# Sorted mouse peritoneal mast cells compared with total peritoneal exudate cells [1-293 of 879]

Mast cells were purified by cell sorting from the peritoneal cavity of wild-type C57BL/6 mice and compared with unsorted peritoneal exudate cells of wild-type mice. In the unsorted population mast cells are a small minority alongside macrophages, B cells and other cells. Proteins higher in the sorted cells are therefore candidates for mast cell-specific proteins, and those lower mainly reflect the other peritoneal cell types.

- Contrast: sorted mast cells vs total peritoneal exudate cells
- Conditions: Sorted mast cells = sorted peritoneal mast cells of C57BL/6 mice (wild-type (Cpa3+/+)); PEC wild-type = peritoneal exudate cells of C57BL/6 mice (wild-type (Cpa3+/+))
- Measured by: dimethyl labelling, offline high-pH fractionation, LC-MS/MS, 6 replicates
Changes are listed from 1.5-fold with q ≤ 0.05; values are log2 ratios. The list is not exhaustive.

Of 4046 proteins tested, 516 were higher and 363 lower in “Sorted mast cells” than in “PEC wild-type”.

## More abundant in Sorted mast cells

| symbol | accession | protein | log2 ratio | consistent replicates |
| --- | --- | --- | --- | --- |
| Mcpt3 | P21843 | Mast cell protease 3 | +6.9 | 4/4 |
| Basp1 | Q91XV3 | Brain acid soluble protein 1 | +6.5 | 6/6 |
| Ctsg | P28293 | Cathepsin G | +5.8 | 6/6 |
| Prss34 | Q80UR4 | Mast cell protease-11 | +5.7 | 6/6 |
| Tpsb2 | P21845 | Tryptase beta-2 | +5.7 | 6/6 |
| Maob | Q8BW75 | Amine oxidase [flavin-containing] B | +5.6 | 6/6 |
| Pla2g7 | Q60963 | Platelet-activating factor acetylhydrolase | +5.5 | 6/6 |
| Cpa3 | P15089 | Mast cell carboxypeptidase A | +5.4 | 6/6 |
| Cd63 | P41731 | CD63 antigen | +5.3 | 6/6 |
| Cma1 | P21844 | Chymase | +5.3 | 6/6 |
| Ttr | P07309 | Transthyretin | +5.3 | 6/6 |
| Slc29a1 | Q9JIM1 | Equilibrative nucleoside transporter 1 | +5.2 | 5/5 |
| Rab44 | Q8CB87 | Ras-related protein Rab-44 | +4.9 | 6/6 |
| Gnai1 | B2RSH2 | Guanine nucleotide-binding protein G(i) subunit alpha-1 | +4.8 | 2/2 |
| Hexb | P20060 | Beta-hexosaminidase subunit beta | +4.7 | 6/6 |
| Rab27b | Q99P58 | Ras-related protein Rab-27B | +4.6 | 6/6 |
| Padi2 | Q08642 | Protein-arginine deiminase type-2 | +4.4 | 6/6 |
| Siae | P70665 | Sialate O-acetylesterase | +4.4 | 6/6 |
| Mcpt4 | Q3UN88 | Mast cell protease 4 | +4.4 | 6/6 |
| Vwa5a | Q99KC8 | von Willebrand factor A domain-containing protein 5A | +4.3 | 6/6 |
| Papss2 | O88428 | Bifunctional 3'-phosphoadenosine 5'-phosphosulfate synthase 2 | +4.3 | 6/6 |
| Il1rl1 | P14719 | Interleukin-1 receptor-like 1 | +4.2 | 6/6 |
| Niban1 | Q3UW53 | Protein Niban 1 | +4.1 | 6/6 |
| Src | P05480 | Proto-oncogene tyrosine-protein kinase Src | +4.1 | 4/4 |
| Milr1 | Q3TB92 | Allergin-1 | +4.1 | 2/2 |
| Slc7a5 | Q9Z127 | Large neutral amino acids transporter small subunit 1 | +4.0 | 6/6 |
| Slc6a4 | Q60857 | Sodium-dependent serotonin transporter | +4.0 | 6/6 |
| Kalrn | A2CG49 | Kalirin | +4.0 | 2/2 |
| Lxn | P70202 | Latexin | +4.0 | 6/6 |
| Serpinb1a | Q9D154 | Leukocyte elastase inhibitor A | +4.0 | 6/6 |
| Ndst2 | P52850 | Bifunctional heparan sulfate N-deacetylase/N-sulfotransferase 2 | +4.0 | 5/5 |
| Adck5 | Q80V03 | Uncharacterized aarF domain-containing protein kinase 5 | +3.9 | 2/2 |
| Epdr1 | Q99M71 | Mammalian ependymin-related protein 1 | +3.9 | 4/4 |
| Spn | P15702 | Leukosialin | +3.9 | 6/6 |
| Sdsl | Q8R238 | Serine dehydratase-like | +3.9 | 3/3 |
| Slc3a2 | P10852 | Amino acid transporter heavy chain SLC3A2 | +3.9 | 6/6 |
| Serpina1d | Q00897 | Alpha-1-antitrypsin 1-4 | +3.8 | 6/6 |
| Vat1 | Q62465 | Synaptic vesicle membrane protein VAT-1 homolog | +3.8 | 6/6 |
| Serpina3n | Q91WP6 | Serine protease inhibitor A3N | +3.8 | 6/6 |
| Kit | P05532 | Mast/stem cell growth factor receptor Kit | +3.8 | 6/6 |
| Tuba8 | Q9JJZ2 | Tubulin alpha-8 chain | +3.7 | 4/4 |
| Efcab3 | F6RS26 | EF-hand calcium binding domain 3 | +3.7 | 2/2 |
| Anpep | P97449 | Aminopeptidase N | +3.7 | 6/6 |
| Serpina1c/Serpina1a | Q00896 | Alpha-1-antitrypsin 1-3 | +3.7 | 6/6 |
| Ggh | Q9Z0L8 | Gamma-glutamyl hydrolase | +3.7 | 6/6 |
| Hs2st1 | Q8R3H7 | Heparan sulfate 2-O-sulfotransferase 1 | +3.7 | 2/2 |
| Plgrkt | Q9D3P8 | Plasminogen receptor (KT) | +3.7 | 5/5 |
| Stx3 | Q64704 | Syntaxin-3 | +3.6 | 6/6 |
| Aga | Q64191 | N(4)-(beta-N-acetylglucosaminyl)-L-asparaginase | +3.6 | 6/6 |
| Sgsh | Q9EQ08 | Heparan N-sulfatase | +3.6 | 6/6 |
| Nedd4 | P46935 | E3 ubiquitin-protein ligase NEDD4 | +3.6 | 6/6 |
| Osbpl8 | B9EJ86 | Oxysterol-binding protein-related protein 8 | +3.6 | 6/6 |
| Pdxk | Q8K183 | Pyridoxal kinase | +3.6 | 6/6 |
| Pgrmc1 | O55022 | Membrane-associated progesterone receptor component 1 | +3.5 | 6/6 |
| Cd200r3 | Q5UKY4 | Cell surface glycoprotein CD200 receptor 3 | +3.5 | 3/3 |
| Slc7a8 | Q9QXW9 | Large neutral amino acids transporter small subunit 2 | +3.5 | 2/2 |
| Itga2 | Q62469 | Integrin alpha-2 | +3.5 | 4/4 |
| Mrgprb1 | Q3UG61 | Mas-related G-protein coupled receptor member B1 | +3.5 | 2/2 |
| Cyp2d22 | Q9JKY7 | Cytochrome P450 | +3.4 | 5/5 |
| Eml2 | Q7TNG5 | Echinoderm microtubule-associated protein-like 2 | +3.4 | 6/6 |
| Rbp1 | Q00915 | Retinol-binding protein 1 | +3.4 | 4/4 |
| Ada | P03958 | Adenosine deaminase | +3.4 | 6/6 |
| Spata13 | Q5DU57 | Spermatogenesis-associated protein 13 | +3.4 | 2/2 |
| Otulinl | Q3TVP5 | Inactive ubiquitin thioesterase OTULINL | +3.4 | 3/3 |
| Clip2 | Q9Z0H8 | CAP-Gly domain-containing linker protein 2 | +3.4 | 6/6 |
| Npl | Q9DCJ9 | N-acetylneuraminate lyase | +3.3 | 6/6 |
| Pecam1 | Q08481 | Platelet endothelial cell adhesion molecule | +3.3 | 4/4 |
| Lamb2 | Q61292 | Laminin subunit beta-2 | +3.3 | 2/2 |
| Gstm1 | P10649 | Glutathione S-transferase Mu 1 | +3.3 | 6/6 |
| Niban2 | Q8R1F1 | Protein Niban 2 | +3.3 | 6/6 |
| Hdc | P23738 | Histidine decarboxylase | +3.3 | 5/5 |
| Enpp4 | Q8BTJ4 | Bis(5'-adenosyl)-triphosphatase enpp4 | +3.3 | 5/5 |
| Eef2k | O08796 | Eukaryotic elongation factor 2 kinase | +3.3 | 6/6 |
| Lgals1 | P16045 | Galectin-1 | +3.3 | 6/6 |
| Sytl3 | Q99N48 | Synaptotagmin-like protein 3 | +3.3 | 5/5 |
| Cadm1 | Q8R5M8 | Cell adhesion molecule 1 | +3.3 | 4/4 |
| Gng2 | P63213 | Guanine nucleotide-binding protein G(I)/G(S)/G(O) subunit gamma-2 | +3.3 | 6/6 |
| Nme4 | Q9WV84 | Nucleoside diphosphate kinase, mitochondrial | +3.2 | 3/3 |
| Arsa | P50428 | Arylsulfatase A | +3.2 | 6/6 |
| Cd34 | Q64314 | Hematopoietic progenitor cell antigen CD34 | +3.2 | 4/4 |
| Gnb4 | P29387 | Guanine nucleotide-binding protein subunit beta-4 | +3.2 | 3/3 |
| Nck2 | O55033 | Cytoplasmic protein NCK2 | +3.2 | 2/2 |
| Pafah2 | Q8VDG7 | Platelet-activating factor acetylhydrolase 2, cytoplasmic | +3.1 | 6/6 |
| Prkar1a | Q9DBC7 | cAMP-dependent protein kinase type I-alpha regulatory subunit | +3.1 | 6/6 |
| Rgs18 | Q99PG4 | Regulator of G-protein signaling 18 | +3.1 | 6/6 |
| Tns1 | E9Q0S6 | Tensin-1 | +3.1 | 6/6 |
| Mfge8 | P21956 | Lactadherin | +3.1 | 2/2 |
| Prkaca | P05132 | cAMP-dependent protein kinase catalytic subunit alpha | +3.1 | 6/6 |
| Dpp7 | Q9ET22 | Dipeptidyl peptidase 2 | +3.1 | 6/6 |
| Eno2 | P17183 | Gamma-enolase | +3.0 | 3/3 |
| Dhcr7 | O88455 | 7-dehydrocholesterol reductase | +3.0 | 3/3 |
| Adk | P55264 | Adenosine kinase | +3.0 | 6/6 |
| Dnase2 | P56542 | Deoxyribonuclease-2-alpha | +3.0 | 5/5 |
| Cd82 | P40237 | CD82 antigen | +3.0 | 6/6 |
| Kdsr | Q6GV12 | 3-ketodihydrosphingosine reductase | +3.0 | 6/6 |
| Muc13 | P19467 | Mucin-13 | +3.0 | 3/3 |
| Rab37 | Q9JKM7 | Ras-related protein Rab-37 | +3.0 | 4/4 |
| Prkacb | P68181 | cAMP-dependent protein kinase catalytic subunit beta | +2.9 | 5/6 |
| Cyb5a | P56395 | Cytochrome b5 | +2.9 | 6/6 |
| Reep5 | Q60870 | Receptor expression-enhancing protein 5 | +2.9 | 6/6 |
| Gm2a | Q60648 | Ganglioside GM2 activator | +2.9 | 6/6 |
| Camk2g | Q923T9 | Calcium/calmodulin-dependent protein kinase type II subunit gamma | +2.9 | 2/2 |
| Myo1d | Q5SYD0 | Unconventional myosin-Id | +2.9 | 4/4 |
| Comtd1 | Q8BIG7 | Catechol O-methyltransferase domain-containing protein 1 | +2.9 | 6/6 |
| Mfsd6 | D3Z183 | Major facilitator superfamily domain-containing protein 6 | +2.9 | 2/2 |
| Ppfibp2 | O35711 | Liprin-beta-2 | +2.9 | 3/3 |
| Cmtm7 | Q9ESD6 | CKLF-like MARVEL transmembrane domain-containing protein 7 | +2.8 | 5/5 |
| Slc16a1 | P53986 | Monocarboxylate transporter 1 | +2.8 | 6/6 |
| Pex11b | Q9Z210 | Peroxisomal membrane protein 11B | +2.8 | 2/2 |
| Frmd4a | Q8BIE6 | FERM domain-containing protein 4A | +2.8 | 3/3 |
| Naga | Q9QWR8 | Alpha-N-acetylgalactosaminidase | +2.8 | 6/6 |
| Gns | Q8BFR4 | N-acetylglucosamine-6-sulfatase | +2.8 | 6/6 |
| Irgm1 | Q60766 | Immunity-related GTPase family M protein 1 | +2.8 | 6/6 |
| P2rx7 | Q9Z1M0 | P2X purinoceptor 7 | +2.7 | 6/6 |
| Bcl2l13 | P59017 | Bcl-2-like protein 13 | +2.7 | 5/5 |
| Rnf13 | O54965 | E3 ubiquitin-protein ligase RNF13 | +2.7 | 3/3 |
| Lgals3bp | Q07797 | Galectin-3-binding protein | +2.7 | 6/6 |
| Naglu | O88325 | Alpha-N-acetylglucosaminidase | +2.7 | 6/6 |
| Serinc3 | Q9QZI9 | Serine incorporator 3 | +2.6 | 4/4 |
| Esyt2 | Q3TZZ7 | Extended synaptotagmin-2 | +2.6 | 6/6 |
| Itga5 | P11688 | Integrin alpha-5 | +2.6 | 2/2 |
| Slc2a1 | P17809 | Solute carrier family 2, facilitated glucose transporter member 1 | +2.6 | 3/3 |
| Emb | P21995 | Embigin | +2.5 | 2/2 |
| Gnpat | P98192 | Dihydroxyacetone phosphate acyltransferase | +2.5 | 2/2 |
| Ncam1 | P13595 | Neural cell adhesion molecule 1 | +2.5 | 6/6 |
| Coro7 | Q9D2V7 | Coronin-7 | +2.5 | 6/6 |
| Cryzl2 | Q3UNZ8 | Quinone oxidoreductase-like protein 2 | +2.5 | 2/2 |
| Pgam5 | Q8BX10 | Serine/threonine-protein phosphatase PGAM5, mitochondrial | +2.5 | 3/3 |
| Asph | Q8BSY0 | Aspartyl/asparaginyl beta-hydroxylase | +2.5 | 6/6 |
| Ndrg1 | Q62433 | Protein NDRG1 | +2.5 | 3/3 |
| Hspa2 | P17156 | Heat shock-related 70 kDa protein 2 | +2.4 | 6/6 |
| Gstk1 | Q9DCM2 | Glutathione S-transferase kappa 1 | +2.4 | 6/6 |
| Fundc2 | Q9D6K8 | FUN14 domain-containing protein 2 | +2.4 | 5/5 |
| FRRS1 | Q8K385 | Ferric-chelate reductase 1 | +2.4 | 2/2 |
| Dnajc5 | P60904 | DnaJ homolog subfamily C member 5 | +2.4 | 5/5 |
| Ankrd13a | Q80UP5 | Ankyrin repeat domain-containing protein 13A | +2.4 | 6/6 |
| Abcd3 | P55096 | ATP-binding cassette sub-family D member 3 | +2.4 | 6/6 |
| Mlph | Q91V27 | Melanophilin | +2.4 | 2/2 |
| Stxbp2 | Q64324 | Syntaxin-binding protein 2 | +2.4 | 6/6 |
| Ubash3b | Q8BGG7 | Ubiquitin-associated and SH3 domain-containing protein B | +2.3 | 4/4 |
| Lat2 | Q9JHL0 | Linker for activation of T-cells family member 2 | +2.3 | 2/2 |
| Casp3 | P70677 | Caspase-3 | +2.3 | 6/6 |
| Gpm6a | P35802 | Neuronal membrane glycoprotein M6-a | +2.3 | 2/2 |
| Ctbs | Q8R242 | Di-N-acetylchitobiase | +2.3 | 3/3 |
| Dapp1 | Q9QXT1 | Dual adapter for phosphotyrosine and 3-phosphotyrosine and 3-phosphoinositide | +2.3 | 3/3 |
| Nceh1 | Q8BLF1 | Neutral cholesterol ester hydrolase 1 | +2.3 | 6/6 |
| Slc16a3 | P57787 | Monocarboxylate transporter 4 | +2.3 | 2/2 |

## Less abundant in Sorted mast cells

| gene | accession | description | log2 ratio | consistent replicates |
| --- | --- | --- | --- | --- |
| Nucks1 | Q80XU3 | Nuclear ubiquitous casein and cyclin-dependent kinase substrate 1 | -4.8 | 2/2 |
| Chlsn | Q9CXL3 | Cholesin | -4.5 | 2/2 |
| Cyba | Q61462 | Cytochrome b-245 light chain | -3.4 | 6/6 |
| Tf | Q921I1 | Serotransferrin | -3.1 | 3/3 |
| S100a6 | P14069 | Protein S100-A6 | -3.1 | 6/6 |
| Mgst1 | Q91VS7 | Microsomal glutathione S-transferase 1 | -3.0 | 5/5 |
| Mrps31 | Q61733 | Small ribosomal subunit protein mS31 | -3.0 | 2/2 |
| Col1a2 | Q01149 | Collagen alpha-2(I) chain | -3.0 | 2/2 |
| Crip1 | P63254 | Cysteine-rich protein 1 | -3.0 | 5/6 |
| S100a4 | P07091 | Protein S100-A4 | -2.9 | 6/6 |
| H2-DMa | P28078 | Class II histocompatibility antigen, M alpha chain | -2.8 | 3/3 |
| S100a10 | P08207 | Protein S100-A10 | -2.8 | 5/5 |
| C5ar1 | P30993 | C5a anaphylatoxin chemotactic receptor 1 | -2.7 | 6/6 |
| Cfp | P11680 | Properdin | -2.7 | 6/6 |
| Rrp1b | Q91YK2 | Ribosomal RNA processing protein 1 homolog B | -2.6 | 2/2 |
| Cav1 | P49817 | Caveolin-1 | -2.6 | 2/2 |
| Rrp15 | Q9CYX7 | RRP15-like protein | -2.6 | 2/2 |
| Apoe | P08226 | Apolipoprotein E | -2.5 | 6/6 |
| Rps26 | P62855 | Small ribosomal subunit protein eS26 | -2.4 | 5/5 |
| Lrch3 | Q8BVU0 | DISP complex protein LRCH3 | -2.4 | 2/2 |
| Casc3 | Q8K3W3 | Protein CASC3 | -2.4 | 2/2 |
| Anxa2 | P07356 | Annexin A2 | -2.4 | 6/6 |
| Cd74 | P04441 | H-2 class II histocompatibility antigen gamma chain | -2.3 | 6/6 |
| Ufm1 | P61961 | Ubiquitin-fold modifier 1 | -2.3 | 3/3 |
| H1-5 | P43276 | Histone H1.5 | -2.2 | 6/6 |
| Ndufs6 | P52503 | NADH dehydrogenase [ubiquinone] iron-sulfur protein 6, mitochondrial | -2.2 | 5/5 |
| Trp53i11 | Q4QQM4 | Tumor protein p53-inducible protein 11 | -2.2 | 4/4 |
| Msr1 | P30204 | Macrophage scavenger receptor types I and II | -2.1 | 6/6 |
| Rpl17 | Q9CPR4 | Large ribosomal subunit protein uL22 | -2.1 | 6/6 |
| Col1a1 | P11087 | Collagen alpha-1(I) chain | -2.1 | 2/2 |
| Stk17b | Q8BG48 | Serine/threonine-protein kinase 17B | -2.1 | 3/3 |
| Alox15 | P39654 | Polyunsaturated fatty acid lipoxygenase ALOX15 | -2.1 | 6/6 |
| Anxa3 | O35639 | Annexin A3 | -2.1 | 6/6 |
| Gngt2 | Q61017 | Guanine nucleotide-binding protein G(I)/G(S)/G(O) subunit gamma-T2 | -2.1 | 4/5 |
| Ppt1 | O88531 | Palmitoyl-protein thioesterase 1 | -2.1 | 6/6 |
| Pyhin1/Ifi214 | Q8BV49 | Pyrin and HIN domain-containing protein 1 | -2.0 | 6/6 |
| Itgb2 | P11835 | Integrin beta-2 | -2.0 | 6/6 |
| Leng1 | Q9DB98 | Leukocyte receptor cluster member 1 homolog | -2.0 | 2/2 |
| Hcls1 | P49710 | Hematopoietic lineage cell-specific protein | -2.0 | 6/6 |
| Lsp1 | P19973 | Lymphocyte-specific protein 1 | -1.9 | 6/6 |
| Dcn | P28654 | Decorin | -1.9 | 2/2 |
| Cd36 | Q08857 | Platelet glycoprotein 4 | -1.9 | 5/5 |
| Ehd1 | Q9WVK4 | EH domain-containing protein 1 | -1.9 | 6/6 |
| Marcks | P26645 | Myristoylated alanine-rich C-kinase substrate | -1.9 | 6/6 |
| Tnip2 | Q99JG7 | TNFAIP3-interacting protein 2 | -1.9 | 4/4 |
| F13a1 | Q8BH61 | Coagulation factor XIII A chain | -1.9 | 6/6 |
| Alox5ap | P30355 | Arachidonate 5-lipoxygenase-activating protein | -1.9 | 4/4 |
| Ctss | O70370 | Cathepsin S | -1.9 | 6/6 |
| Srl | Q7TQ48 | Sarcalumenin | -1.8 | 2/2 |
| Rpl24 | Q8BP67 | Large ribosomal subunit protein eL24 | -1.8 | 6/6 |
| Alb | P07724 | Albumin | -1.8 | 6/6 |
| Rps27l | Q6ZWY3 | Small ribosomal subunit protein eS27-like | -1.8 | 6/6 |
| Rpl36a | P83882 | Large ribosomal subunit protein eL42 | -1.8 | 5/5 |
| Ly6d | P35459 | Lymphocyte antigen 6D | -1.8 | 6/6 |
| Bin1 | O08539 | Myc box-dependent-interacting protein 1 | -1.8 | 6/6 |
| Gda | Q9R111 | Guanine deaminase | -1.8 | 6/6 |
| Aspa | Q8R3P0 | Aspartoacylase | -1.8 | 4/4 |
| Flnb | Q80X90 | Filamin-B | -1.8 | 6/6 |
| Lgmn | O89017 | Legumain | -1.8 | 3/3 |
| Cd38 | P56528 | ADP-ribosyl cyclase/cyclic ADP-ribose hydrolase 1 | -1.8 | 5/5 |
| Arg1 | Q61176 | Arginase-1 | -1.8 | 6/6 |
| Marco | Q60754 | Macrophage receptor MARCO | -1.8 | 5/5 |
| Lyz2 | P08905 | Lysozyme C-2 | -1.8 | 6/6 |
| Pld4 | Q8BG07 | 5'-3' exonuclease PLD4 | -1.7 | 6/6 |
| Serpinb2 | P12388 | Plasminogen activator inhibitor 2, macrophage | -1.7 | 6/6 |
| Fabp4 | P04117 | Fatty acid-binding protein, adipocyte | -1.7 | 6/6 |
| Ctsh | P49935 | Pro-cathepsin H | -1.7 | 6/6 |
| Cirbp | P60824 | Cold-inducible RNA-binding protein | -1.7 | 6/6 |
| Plbd1 | Q8VCI0 | Phospholipase B-like 1 | -1.7 | 6/6 |
| Itgam | P05555 | Integrin alpha-M | -1.7 | 6/6 |
| Fn1 | P11276 | Fibronectin | -1.7 | 6/6 |
| Coro1a | O89053 | Coronin-1A | -1.7 | 6/6 |
| Hnrnpa0 | Q9CX86 | Heterogeneous nuclear ribonucleoprotein A0 | -1.7 | 6/6 |
| Gng5 | Q80SZ7 | Guanine nucleotide-binding protein G(I)/G(S)/G(O) subunit gamma-5 | -1.7 | 6/6 |
| Rps28 | P62858 | Small ribosomal subunit protein eS28 | -1.7 | 6/6 |
| Nucb2 | P81117 | Nucleobindin-2 | -1.7 | 6/6 |
| Cd14 | P10810 | Monocyte differentiation antigen CD14 | -1.7 | 6/6 |
| Tpd52 | Q62393 | Tumor protein D52 | -1.7 | 6/6 |
| Rpl23a | P62751 | Large ribosomal subunit protein uL23 | -1.7 | 6/6 |
| Ms4a1 | P19437 | B-lymphocyte antigen CD20 | -1.6 | 6/6 |
| Apbb1ip | Q8R5A3 | Amyloid beta A4 precursor protein-binding family B member 1-interacting protein | -1.6 | 6/6 |
| Cd5l | Q9QWK4 | CD5 antigen-like | -1.6 | 6/6 |
| Ckb | Q04447 | Creatine kinase B-type | -1.6 | 6/6 |
| Washc1 | Q8VDD8 | WASH complex subunit 1 | -1.6 | 6/6 |
| Ighm | P01872 | Immunoglobulin heavy constant mu | -1.6 | 5/6 |
| Myl1 | P05977 | Myosin light chain 1/3, skeletal muscle isoform | -1.6 | 6/6 |
| Mbnl1 | Q9JKP5 | Muscleblind-like protein 1 | -1.6 | 6/6 |
| Lrpap1 | P55302 | Alpha-2-macroglobulin receptor-associated protein | -1.6 | 6/6 |
| Pdcd5 | P56812 | Programmed cell death protein 5 | -1.6 | 6/6 |
| Serpinb8 | O08800 | Serpin B8 | -1.6 | 6/6 |
| Ecm1 | F8WI14 | Extracellular matrix protein 1 | -1.6 | 6/6 |
| Rps11 | P62281 | Small ribosomal subunit protein uS17 | -1.6 | 6/6 |
| Sh3bgrl | Q9JJU8 | Adapter Sh3bgrl | -1.6 | 6/6 |
| Mef2d | Q63943 | Myocyte-specific enhancer factor 2D | -1.6 | 5/5 |
| C1qc | Q02105 | Complement C1q subcomponent subunit C | -1.6 | 6/6 |
| Pycard | Q9EPB4 | Apoptosis-associated speck-like protein containing a CARD | -1.6 | 6/6 |
| Myh2 | G3UW82 | Myosin-2 | -1.6 | 5/5 |
| Ctsb | P10605 | Cathepsin B | -1.6 | 6/6 |
| Flna | Q8BTM8 | Filamin-A | -1.5 | 6/6 |
| Rpl19 | P84099 | Large ribosomal subunit protein eL19 | -1.5 | 6/6 |
| Aldh3b1 | Q80VQ0 | Aldehyde dehydrogenase family 3 member B1 | -1.5 | 5/5 |
| Naca | Q60817 | Nascent polypeptide-associated complex subunit alpha | -1.5 | 6/6 |
| Acaa2 | Q8BWT1 | 3-ketoacyl-CoA thiolase, mitochondrial | -1.5 | 6/6 |
| Gbp9 | Q8BTS3 | Guanylate-binding protein 9 | -1.5 | 6/6 |
| H1-2 | P15864 | Histone H1.2 | -1.5 | 6/6 |
| Ugt1a7/Ugt1a9 | Q6ZQM8 | UDP-glucuronosyltransferase 1A7 | -1.5 | 5/6 |
| Myl11 | P97457 | Myosin regulatory light chain 11 | -1.5 | 6/6 |
| Padi4 | Q9Z183 | Protein-arginine deiminase type-4 | -1.5 | 6/6 |
| Rrs1 | Q9CYH6 | Ribosome biogenesis regulatory protein homolog | -1.5 | 4/4 |
| Tcof1 | O08784 | Treacle protein | -1.5 | 6/6 |
| Ptgis | O35074 | Prostacyclin synthase | -1.5 | 6/6 |
| Gimap4 | Q99JY3 | GTPase IMAP family member 4 | -1.4 | 6/6 |
| Asah1 | Q9WV54 | Acid ceramidase | -1.4 | 6/6 |
| Ctsc | P97821 | Dipeptidyl peptidase 1 | -1.4 | 6/6 |
| Rps13 | P62301 | Small ribosomal subunit protein uS15 | -1.4 | 6/6 |
| Fabp5 | Q05816 | Fatty acid-binding protein 5 | -1.4 | 6/6 |
| Cybb | Q61093 | NADPH oxidase 2 | -1.4 | 6/6 |
| Serbp1 | Q9CY58 | SERPINE1 mRNA-binding protein 1 | -1.4 | 5/6 |
| C4b | P01029 | Complement C4-B | -1.4 | 6/6 |
| Syk | P48025 | Tyrosine-protein kinase SYK | -1.4 | 6/6 |
| App | P12023 | Amyloid-beta precursor protein | -1.4 | 6/6 |
| Ddi2 | A2ADY9 | Protein DDI1 homolog 2 | -1.4 | 5/6 |
| Rpl26 | P61255 | Large ribosomal subunit protein uL24 | -1.4 | 6/6 |
| Eif1ax | Q8BMJ3 | Eukaryotic translation initiation factor 1A, X-chromosomal | -1.4 | 5/6 |
| Rpl27 | P61358 | Large ribosomal subunit protein eL27 | -1.4 | 6/6 |
| Kctd12 | Q6WVG3 | BTB/POZ domain-containing protein KCTD12 | -1.4 | 6/6 |
| Fmr1 | P35922 | Fragile X messenger ribonucleoprotein 1 | -1.4 | 4/4 |
| C1qb | P14106 | Complement C1q subcomponent subunit B | -1.4 | 6/6 |
| Ddx24 | Q9ESV0 | ATP-dependent RNA helicase DDX24 | -1.4 | 4/4 |
| Cyrib | Q921M7 | CYFIP-related Rac1 interactor B | -1.4 | 6/6 |
| Ikzf3 | O08900 | Zinc finger protein Aiolos | -1.4 | 6/6 |
| Znf706 | Q9D115 | Zinc finger protein 706 | -1.4 | 4/4 |
| Krt7 | Q9DCV7 | Keratin, type II cytoskeletal 7 | -1.4 | 6/6 |
| Prg4 | E9QQ18 |  | -1.4 | 6/6 |
| Rps8 | P62242 | Small ribosomal subunit protein eS8 | -1.3 | 6/6 |
| Rpl10/Rpl10l | Q6ZWV3 | Large ribosomal subunit protein uL16 | -1.3 | 6/6 |
| Cebpb | P28033 | CCAAT/enhancer-binding protein beta | -1.3 | 6/6 |
| Engase | Q8BX80 | Cytosolic endo-beta-N-acetylglucosaminidase | -1.3 | 5/5 |
| Ttf1 | Q62187 | Transcription termination factor 1 | -1.3 | 3/3 |
| Hgsnat | Q3UDW8 | Heparan-alpha-glucosaminide N-acetyltransferase | -1.3 | 5/6 |
| H2-Ab1 | P14483 | H-2 class II histocompatibility antigen, A beta chain | -1.3 | 6/6 |
| Gimap7 | Q8R379 | GTPase, IMAP family member 7 | -1.3 | 6/6 |
| Snx3 | O70492 | Sorting nexin-3 | -1.3 | 6/6 |
| Idh1 | O88844 | Isocitrate dehydrogenase [NADP] cytoplasmic | -1.3 | 6/6 |
| Phgdh | Q61753 | D-3-phosphoglycerate dehydrogenase | -1.3 | 6/6 |
| Rbm3 | O89086 | RNA-binding protein 3 | -1.3 | 6/6 |

Proteins higher in the sorted cells include the granule proteases (mast cell proteases 3, 4 and 11, tryptase beta-2, carboxypeptidase A3, chymase, cathepsin G), the IL-33 receptor Il1rl1, the serotonin transporter Slc6a4 and the inhibitory receptor Allergin-1. Lower levels of MHC class II proteins (Cd74, H2-DMa), Msr1, Cyba and C5ar1 mark macrophages and antigen-presenting cells in the unsorted exudate. Collagen and caveolin-1 point to stromal or mesothelial cells in the lavage. The comparison reflects cell composition rather than a regulated change within mast cells. The replicates include label-swapped technical repeats, so they come from fewer independent samples than their number suggests.